**TG 16:0_16:1_18:0**

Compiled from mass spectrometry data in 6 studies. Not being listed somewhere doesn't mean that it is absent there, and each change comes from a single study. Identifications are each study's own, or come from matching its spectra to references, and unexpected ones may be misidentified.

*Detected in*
- whole organism (Caenorhabditis elegans)	1 study
- skeletal muscle (Danio rerio)	1 study
- U2OS cells (Homo sapiens)	1 study
- blood plasma (Homo sapiens)	1 study
- blood plasma (Mus musculus)	1 study
- pancreatic tumor cancer cells (Mus musculus)	1 study

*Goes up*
- blood plasma of adult human donors | diabetic kidney disease vs healthy control | 1.5-fold (n=15)
- human U2OS osteosarcoma cells expressing Dmr-PERK | dimerizer (24 h) vs untreated | 2.1-fold (n=3)

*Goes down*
- whole Caenorhabditis elegans worms fed RNAi bacteria | day 12 vs day 2 of adulthood, control RNAi | 2-fold (n=5)